Title: C4B63_83g72 (Putative replication Factor A 28 kDa subunit) in Trypanosoma cruzi [A0A2V2UUY3]

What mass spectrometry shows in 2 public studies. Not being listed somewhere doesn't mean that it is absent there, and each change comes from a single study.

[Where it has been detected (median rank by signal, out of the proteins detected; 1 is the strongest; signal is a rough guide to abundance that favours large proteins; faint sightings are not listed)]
  cultured cells (Trypanosoma cruzi with Rattus norvegicus) | no. 370 of 3100 (1 study)
  cultured cells | no. 440 of 3200 (1 study)
  trypomastigotes | no. 910 of 2300 (1 study)

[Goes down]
  metacyclic trypomastigotes vs epimastigotes — Trypanosoma cruzi Sylvio X10 metacyclic trypomastigotes purified from culture vs Trypanosoma cruzi Sylvio X10 epimastigotes from axenic culture — 1.7-fold (n=4)
  cell-derived trypomastigotes vs epimastigotes — Trypanosoma cruzi Sylvio X10 cell culture-derived trypomastigotes from infected H9-C2 cardiomyocyte cultures vs Trypanosoma cruzi Sylvio X10 epimastigotes from axenic culture — 1.6-fold (n=4)